**TG 64:6**

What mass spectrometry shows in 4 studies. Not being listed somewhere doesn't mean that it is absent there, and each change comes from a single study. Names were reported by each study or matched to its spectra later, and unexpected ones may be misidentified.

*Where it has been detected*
blood plasma (Homo sapiens) — 1 study
Hep3B cells (Homo sapiens) — 1 study
inguinal adipose tissue (Mus musculus) — 1 study
perigonadal adipose tissue (Mus musculus) — 1 study
blood plasma (Rattus norvegicus) — 1 study
blood serum (Rattus norvegicus) — 1 study

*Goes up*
oleic acid (24 h) vs basal medium, in wild-type PNPLA3 cells [human Hep3B cells expressing wild-type PNPLA3]: 3.4× (n=12)